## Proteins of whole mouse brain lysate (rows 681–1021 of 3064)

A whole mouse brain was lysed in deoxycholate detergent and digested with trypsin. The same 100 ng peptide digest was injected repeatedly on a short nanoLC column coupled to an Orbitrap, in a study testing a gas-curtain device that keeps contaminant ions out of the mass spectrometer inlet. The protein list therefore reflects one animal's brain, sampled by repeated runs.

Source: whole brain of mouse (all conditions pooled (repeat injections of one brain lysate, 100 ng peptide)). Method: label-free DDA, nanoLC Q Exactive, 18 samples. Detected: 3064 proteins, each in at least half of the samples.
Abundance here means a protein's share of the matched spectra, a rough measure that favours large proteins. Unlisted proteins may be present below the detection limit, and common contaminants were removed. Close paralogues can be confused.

rank	symbol	protein	abundance (%)
681	Gars1	Glycine--tRNA ligase	0.038
682	Mif	Macrophage migration inhibitory factor	0.038
683	Cd81	CD81 antigen	0.038
684	Nudc	Nuclear migration protein nudC	0.038
685	Ndufb10	NADH dehydrogenase [ubiquinone] 1 beta subcomplex subunit 10	0.038
686	Cplx2	Complexin-2	0.038
687	Myef2	Myelin expression factor 2	0.038
688	Slc17a7	Vesicular glutamate transporter 1	0.038
689	Rims1	Regulating synaptic membrane exocytosis protein 1	0.038
690	Cnksr2	Connector enhancer of kinase suppressor of ras 2	0.038
691	Rufy3	Protein RUFY3	0.038
692	Ppp2r2a	Serine/threonine-protein phosphatase 2A 55 kDa regulatory subunit B alpha isoform	0.038
693	Anxa7	Annexin A7	0.038
694	Alcam	CD166 antigen	0.038
695	Impa1	Inositol monophosphatase 1	0.038
696	Auh	Methylglutaconyl-CoA hydratase, mitochondrial	0.038
697	Atp5me	ATP synthase F(0) complex subunit e, mitochondrial	0.037
698	Rpl7	Large ribosomal subunit protein uL30	0.037
699	Trim28	Transcription intermediary factor 1-beta	0.037
700	Prrt2	Proline-rich transmembrane protein 2	0.037
701	Psmb1	Proteasome subunit beta type-1	0.037
702	Etfb	Electron transfer flavoprotein subunit beta	0.037
703	Serbp1	SERPINE1 mRNA-binding protein 1	0.037
704	Akap12	A-kinase anchor protein 12	0.037
705	Ndufa6	NADH dehydrogenase [ubiquinone] 1 alpha subcomplex subunit 6	0.037
706	Gk	Glycerol kinase	0.037
707	Ndufs5	NADH dehydrogenase [ubiquinone] iron-sulfur protein 5	0.037
708	Agk	Acylglycerol kinase, mitochondrial	0.037
709	Macroh2a1	Core histone macro-H2A.1	0.037
710	Dnaja2	DnaJ homolog subfamily A member 2	0.037
711	Mink1	Misshapen-like kinase 1	0.037
712	Rack1	Small ribosomal subunit protein RACK1	0.037
713	Nipsnap2	Protein NipSnap homolog 2	0.037
714	Tln1	Talin-1	0.037
715	Rpl12	Large ribosomal subunit protein uL11	0.037
716	Srsf1	Serine/arginine-rich splicing factor 1	0.036
717	Prdx3	Thioredoxin-dependent peroxide reductase, mitochondrial	0.036
718	Wasf1	Actin-binding protein WASF1	0.036
719	Ctsb	Cathepsin B	0.036
720	Vapb	Vesicle-associated membrane protein-associated protein B	0.036
721	Myl12b	Myosin regulatory light chain 12B	0.036
722	Phyhip	Phytanoyl-CoA hydroxylase-interacting protein	0.036
723	Uqcrq	Cytochrome b-c1 complex subunit 8	0.036
724	Itsn1	Intersectin-1	0.036
725	Kif5b	Kinesin-1 heavy chain	0.036
726	Srgap3	SLIT-ROBO Rho GTPase-activating protein 3	0.036
727	Rala	Ras-related protein Ral-A	0.036
728	Kcna1	Potassium voltage-gated channel subfamily A member 1	0.036
729	Chchd3	MICOS complex subunit Mic19	0.036
730	Mapre2	Microtubule-associated protein RP/EB family member 2	0.036
731	Cask	Peripheral plasma membrane protein CASK	0.036
732	Thop1	Thimet oligopeptidase	0.036
733	Gstm5	Glutathione S-transferase Mu 5	0.036
734	Pura	Transcriptional activator protein Pur-alpha	0.036
735	Ppp3cb	Serine/threonine-protein phosphatase 2B catalytic subunit beta isoform	0.035
736	Sacm1l	Phosphatidylinositol-3-phosphatase SAC1	0.035
737	Gng2	Guanine nucleotide-binding protein G(I)/G(S)/G(O) subunit gamma-2	0.035
738	Adk	Adenosine kinase	0.035
739	Dync1i2	Cytoplasmic dynein 1 intermediate chain 2	0.035
740	Ppp1r9a	Neurabin-1	0.035
741	Dnajc5	DnaJ homolog subfamily C member 5	0.035
742	Dst	Dystonin	0.035
743	Pfn2	Profilin-2	0.035
744	Psmc4	26S proteasome regulatory subunit 6B	0.035
745	Rps9	Small ribosomal subunit protein uS4	0.035
746	Cdh2	Cadherin-2	0.035
747	Ube2v1	Ubiquitin-conjugating enzyme E2 variant 1	0.035
748	Cyb5r3	NADH-cytochrome b5 reductase 3	0.035
749	Ndrg3	Protein NDRG3	0.035
750	Dmtn	Dematin	0.035
751	App	Amyloid-beta precursor protein	0.035
752	Ptk2b	Protein-tyrosine kinase 2-beta	0.035
753	Vars1	Valine--tRNA ligase	0.035
754	Arhgap1	Rho GTPase-activating protein 1	0.035
755	Kif2a	Kinesin-like protein KIF2A	0.035
756	Rab35	Ras-related protein Rab-35	0.035
757	G3bp2	Ras GTPase-activating protein-binding protein 2	0.035
758	Agl	Glycogen debranching enzyme	0.035
759	Psmc6	26S proteasome regulatory subunit 10B	0.035
760	Ywhab	14-3-3 protein beta/alpha	0.035
761	Mcu	Calcium uniporter protein, mitochondrial	0.035
762	Cntn2	Contactin-2	0.035
763	Oat	Ornithine aminotransferase, mitochondrial	0.035
764	Pcsk1n	ProSAAS	0.034
765	Arpc3	Actin-related protein 2/3 complex subunit 3	0.034
766	Plxna4	Plexin-A4	0.034
767	Hagh	Hydroxyacylglutathione hydrolase, mitochondrial	0.034
768	Gnas	Guanine nucleotide-binding protein G(s) subunit alpha isoforms XLas	0.034
769	Ubqln1	Ubiquilin-1	0.034
770	Rgs7	Regulator of G-protein signaling 7	0.034
771	Syt2	Synaptotagmin-2	0.034
772	H1-0	Histone H1.0	0.034
773	Sec31a	Protein transport protein Sec31A	0.034
774	Tomm34	Mitochondrial import receptor subunit TOM34	0.034
775	Ahsa1	Activator of 90 kDa heat shock protein ATPase homolog 1	0.034
776	Ngef	Ephexin-1	0.034
777	Pacsin2	Protein kinase C and casein kinase substrate in neurons protein 2	0.034
778	Mtch2	Mitochondrial carrier homolog 2	0.034
779	Grid2	Glutamate receptor ionotropic, delta-2	0.034
780	Negr1	Neuronal growth regulator 1	0.034
781	Ca8	Carbonic anhydrase-related protein	0.034
782	Farsb	Phenylalanine--tRNA ligase beta subunit	0.034
783	Arfgap1	ADP-ribosylation factor GTPase-activating protein 1	0.034
784	Huwe1	E3 ubiquitin-protein ligase HUWE1	0.034
785	Rad23b	UV excision repair protein RAD23 homolog B	0.034
786	Itpka	Inositol-trisphosphate 3-kinase A	0.034
787	Mtpn	Myotrophin	0.034
788	Rab10	Ras-related protein Rab-10	0.034
789	Farp1	FERM, ARHGEF and pleckstrin domain-containing protein 1	0.034
790	Ugp2	UTP--glucose-1-phosphate uridylyltransferase	0.034
791	Gsn	Gelsolin	0.034
792	Cops3	COP9 signalosome complex subunit 3	0.034
793	Bsg	Basigin	0.034
794	Trio	Triple functional domain protein	0.034
795	Cops2	COP9 signalosome complex subunit 2	0.034
796	Atp2b4	Plasma membrane calcium-transporting ATPase 4	0.034
797	Cldn11	Claudin-11	0.034
798	Slc6a1	Sodium- and chloride-dependent GABA transporter 1	0.034
799	Ipo7	Importin-7	0.033
800	Ak4	Adenylate kinase 4, mitochondrial	0.033
801	Ppm1h	Protein phosphatase 1H	0.033
802	Ran	GTP-binding nuclear protein Ran	0.033
803	Psmc1	26S proteasome regulatory subunit 4	0.033
804	Grm3	Metabotropic glutamate receptor 3	0.033
805	Epn1	Epsin-1	0.033
806	Nipsnap1	Protein NipSnap homolog 1	0.033
807	Rnpep	Aminopeptidase B	0.033
808	Ppib	Peptidyl-prolyl cis-trans isomerase B	0.033
809	Ctbp1	C-terminal-binding protein 1	0.033
810	Sfxn5	Sideroflexin-5	0.033
811	Nrxn1	Neurexin-1	0.033
812	Mthfd1l	Monofunctional C1-tetrahydrofolate synthase, mitochondrial	0.033
813	Nars1	Asparagine--tRNA ligase, cytoplasmic	0.033
814	Ndufb7	NADH dehydrogenase [ubiquinone] 1 beta subcomplex subunit 7	0.033
815	Atp6v1f	V-type proton ATPase subunit F	0.033
816	Ablim2	Actin-binding LIM protein 2	0.033
817	Skp1	S-phase kinase-associated protein 1	0.032
818	Sncg	Gamma-synuclein	0.032
819	Rhog	Rho-related GTP-binding protein RhoG	0.032
820	Acad9	Complex I assembly factor ACAD9, mitochondrial	0.032
821	Rab5a	Ras-related protein Rab-5A	0.032
822	Ndufa13	NADH dehydrogenase [ubiquinone] 1 alpha subcomplex subunit 13	0.032
823	Gpd1l	Glycerol-3-phosphate dehydrogenase 1-like protein	0.032
824	Strap	Serine-threonine kinase receptor-associated protein	0.032
825	Gja1	Gap junction alpha-1 protein	0.032
826	Ndufs8	NADH dehydrogenase [ubiquinone] iron-sulfur protein 8, mitochondrial	0.032
827	Serpina1a	Alpha-1-antitrypsin 1-1	0.032
828	Chchd6	MICOS complex subunit Mic25	0.032
829	Ncald	Neurocalcin-delta	0.032
830	Atxn10	Ataxin-10	0.032
831	Aifm1	Apoptosis-inducing factor 1, mitochondrial	0.032
832	Nme2	Nucleoside diphosphate kinase B	0.032
833	Rnh1	Ribonuclease inhibitor	0.032
834	Ak3	GTP:AMP phosphotransferase AK3, mitochondrial	0.032
835	Dnaja1	DnaJ homolog subfamily A member 1	0.032
836	Cttnbp2	Cortactin-binding protein 2	0.032
837	Uchl3	Ubiquitin carboxyl-terminal hydrolase isozyme L3	0.032
838	Gad2	Glutamate decarboxylase 2	0.032
839	Ndrg1	Protein NDRG1	0.032
840	Lgi3	Leucine-rich repeat LGI family member 3	0.032
841	Psmd5	26S proteasome non-ATPase regulatory subunit 5	0.032
842	Ndufc2	NADH dehydrogenase [ubiquinone] 1 subunit C2	0.032
843	Hspa2	Heat shock-related 70 kDa protein 2	0.031
844	Abr	Active breakpoint cluster region-related protein	0.031
845	Hars1	Histidine--tRNA ligase, cytoplasmic	0.031
846	Lancl1	Glutathione S-transferase LANCL1	0.031
847	Npm1	Nucleophosmin	0.031
848	Ndufs6	NADH dehydrogenase [ubiquinone] iron-sulfur protein 6, mitochondrial	0.031
849	Naxd	ATP-dependent (S)-NAD(P)H-hydrate dehydratase	0.031
850	Stx12	Syntaxin-12	0.031
851	Cacnb4	Voltage-dependent L-type calcium channel subunit beta-4	0.031
852	C2cd2l	Phospholipid transfer protein C2CD2L	0.031
853	Necap1	Adaptin ear-binding coat-associated protein 1	0.031
854	Gnb2	Guanine nucleotide-binding protein G(I)/G(S)/G(T) subunit beta-2	0.031
855	Prps1	Ribose-phosphate pyrophosphokinase 1	0.031
856	Ociad2	OCIA domain-containing protein 2	0.031
857	Homer3	Homer protein homolog 3	0.031
858	Hpcal4	Hippocalcin-like protein 4	0.031
859	Atp1b3	Sodium/potassium-transporting ATPase subunit beta-3	0.031
860	Cox6b1	Cytochrome c oxidase subunit 6B1	0.031
861	Fbxo2	F-box only protein 2	0.031
862	Gng12	Guanine nucleotide-binding protein G(I)/G(S)/G(O) subunit gamma-12	0.031
863	Fabp3	Fatty acid-binding protein, heart	0.031
864	Psma5	Proteasome subunit alpha type-5	0.03
865	Ppp2r5e	Serine/threonine-protein phosphatase 2A 56 kDa regulatory subunit epsilon isoform	0.03
866	Ivd	Isovaleryl-CoA dehydrogenase, mitochondrial	0.03
867	Rpl3	Large ribosomal subunit protein uL3	0.03
868	Cox5a	Cytochrome c oxidase subunit 5A, mitochondrial	0.03
869	Cpe	Carboxypeptidase E	0.03
870	Serpinb1a	Leukocyte elastase inhibitor A	0.03
871	Ndufa7	NADH dehydrogenase [ubiquinone] 1 alpha subcomplex subunit 7	0.03
872	Tardbp	TAR DNA-binding protein 43	0.03
873	Map7d2	MAP7 domain-containing protein 2	0.03
874	Psmb2	Proteasome subunit beta type-2	0.03
875	Atp6v1d	V-type proton ATPase subunit D	0.03
876	Ppme1	Protein phosphatase methylesterase 1	0.03
877	Aldh9a1	4-trimethylaminobutyraldehyde dehydrogenase	0.03
878	Hibadh	3-hydroxyisobutyrate dehydrogenase, mitochondrial	0.03
879	RTRAF	RNA transcription, translation and transport factor protein	0.03
880	H3-3a	Histone H3.3	0.03
881	Rpl10a	Large ribosomal subunit protein uL1	0.03
882	Gltp	Glycolipid transfer protein	0.03
883	Capns1	Calpain small subunit 1	0.03
884	Fubp1	Far upstream element-binding protein 1	0.03
885	Eloc	Elongin-C	0.03
886	Slc2a3	Solute carrier family 2, facilitated glucose transporter member 3	0.03
887	Pgrmc1	Membrane-associated progesterone receptor component 1	0.03
888	Tmx2	Thioredoxin-related transmembrane protein 2	0.03
889	Rpl17	Large ribosomal subunit protein uL22	0.03
890	Srsf2	Serine/arginine-rich splicing factor 2	0.03
891	Camk2g	Calcium/calmodulin-dependent protein kinase type II subunit gamma	0.029
892	Slc6a17	Sodium-dependent neutral amino acid transporter SLC6A17	0.029
893	Ndufb6	NADH dehydrogenase [ubiquinone] 1 beta subcomplex subunit 6	0.029
894	Abhd12	Lysophosphatidylserine lipase ABHD12	0.029
895	Glrx3	Glutaredoxin-3	0.029
896	Ndufs7	NADH dehydrogenase [ubiquinone] iron-sulfur protein 7, mitochondrial	0.029
897	Rida	2-iminobutanoate/2-iminopropanoate deaminase	0.029
898	Gria1	Glutamate receptor 1	0.029
899	Fus	RNA-binding protein FUS	0.029
900	Scp2	Sterol carrier protein 2	0.029
901	Myh14	Myosin-14	0.029
902	Ptpa	Serine/threonine-protein phosphatase 2A activator	0.029
903	Acot9	Acyl-coenzyme A thioesterase 9, mitochondrial	0.029
904	Rab5c	Ras-related protein Rab-5C	0.029
905	Nptx1	Neuronal pentraxin-1	0.029
906	Gsta4	Glutathione S-transferase A4	0.029
907	Mgll	Monoglyceride lipase	0.029
908	Prep	Prolyl endopeptidase	0.029
909	Por	NADPH--cytochrome P450 reductase	0.029
910	Hnrnpc	Heterogeneous nuclear ribonucleoproteins C1/C2	0.029
911	Cdk5	Cyclin-dependent kinase 5	0.029
912	Blmh	Bleomycin hydrolase	0.029
913	Crk	Adapter molecule crk	0.029
914	Cab39	Calcium-binding protein 39	0.029
915	Mapre1	Microtubule-associated protein RP/EB family member 1	0.029
916	Esd	S-formylglutathione hydrolase	0.029
917	Ssb	Lupus La protein homolog	0.029
918	Rab6b	Ras-related protein Rab-6B	0.029
919	Pcbp2	Poly(rC)-binding protein 2	0.029
920	Ahcyl2	Putative adenosylhomocysteinase 3	0.028
921	Nckipsd	NCK-interacting protein with SH3 domain	0.028
922	Cep170b	Centrosomal protein of 170 kDa protein B	0.028
923	Rpl13	Large ribosomal subunit protein eL13	0.028
924	Plcl1	Inactive phospholipase C-like protein 1	0.028
925	Ly6h	Lymphocyte antigen 6H	0.028
926	Cdc37	Hsp90 co-chaperone Cdc37	0.028
927	Appl1	DCC-interacting protein 13-alpha	0.028
928	Septin6	Septin-6	0.028
929	Bphl	Serine hydrolase BPHL	0.028
930	Rps11	Small ribosomal subunit protein uS17	0.028
931	Hdlbp	Vigilin	0.028
932	Cotl1	Coactosin-like protein	0.028
933	Rps12	Small ribosomal subunit protein eS12	0.028
934	Tpt1	Translationally-controlled tumor protein	0.028
935	Stam	Signal transducing adapter molecule 1	0.028
936	Rps5	Small ribosomal subunit protein uS7	0.028
937	Acat2	Acetyl-CoA acetyltransferase, cytosolic	0.028
938	Hdhd2	Haloacid dehalogenase-like hydrolase domain-containing protein 2	0.028
939	Sparcl1	SPARC-like protein 1	0.028
940	Macroh2a2	Core histone macro-H2A.2	0.028
941	Asap1	Arf-GAP with SH3 domain, ANK repeat and PH domain-containing protein 1	0.028
942	Maoa	Amine oxidase [flavin-containing] A	0.028
943	Srgap2	SLIT-ROBO Rho GTPase-activating protein 2	0.028
944	Ap1g1	AP-1 complex subunit gamma-1	0.028
945	Hmox2	Heme oxygenase 2	0.028
946	Psma7	Proteasome subunit alpha type-7	0.028
947	Ndufab1	Acyl carrier protein, mitochondrial	0.028
948	Sgta	Small glutamine-rich tetratricopeptide repeat-containing protein alpha	0.028
949	Myo6	Unconventional myosin-VI	0.028
950	Tppp3	Tubulin polymerization-promoting protein family member 3	0.028
951	Gdap1l1	Ganglioside-induced differentiation-associated protein 1-like 1	0.028
952	Slc30a3	Probable proton-coupled zinc antiporter SLC30A3	0.028
953	H1-5	Histone H1.5	0.027
954	Snx2	Sorting nexin-2	0.027
955	Dync1i1	Cytoplasmic dynein 1 intermediate chain 1	0.027
956	Pdia6	Protein disulfide-isomerase A6	0.027
957	Arpc4	Actin-related protein 2/3 complex subunit 4	0.027
958	Grm1	Metabotropic glutamate receptor 1	0.027
959	Glg1	Golgi apparatus protein 1	0.027
960	Eef1b	Elongation factor 1-beta	0.027
961	Clta	Clathrin light chain A	0.027
962	Erp29	Endoplasmic reticulum resident protein 29	0.027
963	Hnrnpll	Heterogeneous nuclear ribonucleoprotein L-like	0.027
964	Exoc4	Exocyst complex component 4	0.027
965	Arhgef2	Rho guanine nucleotide exchange factor 2	0.027
966	Farsa	Phenylalanine--tRNA ligase alpha subunit	0.027
967	Madd	MAP kinase-activating death domain protein	0.027
968	Stx7	Syntaxin-7	0.027
969	Sorbs2	Sorbin and SH3 domain-containing protein 2	0.027
970	Map2k4	Dual specificity mitogen-activated protein kinase kinase 4	0.027
971	Ap2s1	AP-2 complex subunit sigma	0.027
972	Cox6a1	Cytochrome c oxidase subunit 6A1, mitochondrial	0.027
973	Pak2	Serine/threonine-protein kinase PAK 2	0.027
974	Ruvbl1	RuvB-like 1	0.027
975	Snph	Syntaphilin	0.027
976	Dnpep	Aspartyl aminopeptidase	0.027
977	Hpca	Neuron-specific calcium-binding protein hippocalcin	0.027
978	Mark1	Serine/threonine-protein kinase MARK1	0.027
979	Gsk3b	Glycogen synthase kinase-3 beta	0.027
980	Prkar2a	cAMP-dependent protein kinase type II-alpha regulatory subunit	0.027
981	Sec23a	Protein transport protein Sec23A	0.027
982	Stxbp5l	Syntaxin-binding protein 5-like	0.027
983	Txnl1	Thioredoxin-like protein 1	0.027
984	Inpp4a	Inositol polyphosphate-4-phosphatase type I A	0.027
985	Copb1	Coatomer subunit beta	0.027
986	Rapgef2	Rap guanine nucleotide exchange factor 2	0.027
987	Ermn	Ermin	0.027
988	Cadm1	Cell adhesion molecule 1	0.027
989	Elavl1	ELAV-like protein 1	0.026
990	Gdap1	Ganglioside-induced differentiation-associated protein 1	0.026
991	Sorbs1	Sorbin and SH3 domain-containing protein 1	0.026
992	Aspa	Aspartoacylase	0.026
993	Actr3b	Actin-related protein 3B	0.026
994	Clip1	CAP-Gly domain-containing linker protein 1	0.026
995	Pa2g4	Proliferation-associated protein 2G4	0.026
996	Ttyh1	Protein tweety homolog 1	0.026
997	Map7d1	MAP7 domain-containing protein 1	0.026
998	Ubqln2	Ubiquilin-2	0.026
999	Nceh1	Neutral cholesterol ester hydrolase 1	0.026
1000	Septin2	Septin-2	0.026
1001	Sec22b	Vesicle-trafficking protein SEC22b	0.026
1002	Serpina3k	Serine protease inhibitor A3K	0.026
1003	Srr	Serine racemase	0.026
1004	Cracdl	Capping protein inhibiting regulator of actin like	0.026
1005	Ilf3	Interleukin enhancer-binding factor 3	0.026
1006	Eci1	Enoyl-CoA delta isomerase 1, mitochondrial	0.026
1007	Mtarc2	Mitochondrial amidoxime reducing component 2	0.026
1008	Rabep1	Rab GTPase-binding effector protein 1	0.026
1009	Osbpl1a	Oxysterol-binding protein-related protein 1	0.026
1010	Klc2	Kinesin light chain 2	0.026
1011	Naxe	NAD(P)H-hydrate epimerase	0.026
1012	Cacna2d2	Voltage-dependent calcium channel subunit alpha-2/delta-2	0.026
1013	Camk1d	Calcium/calmodulin-dependent protein kinase type 1D	0.026
1014	Gng7	Guanine nucleotide-binding protein G(I)/G(S)/G(O) subunit gamma-7	0.026
1015	Ndufa5	NADH dehydrogenase [ubiquinone] 1 alpha subcomplex subunit 5	0.026
1016	Hibch	3-hydroxyisobutyryl-CoA hydrolase, mitochondrial	0.026
1017	Sncb	Beta-synuclein	0.026
1018	Mat2a	S-adenosylmethionine synthase isoform type-2	0.026
1019	Ppm1e	Protein phosphatase 1E	0.025
1020	Acaa1a	3-ketoacyl-CoA thiolase A, peroxisomal	0.025
1021	Abhd16a	Phosphatidylserine lipase ABHD16A	0.025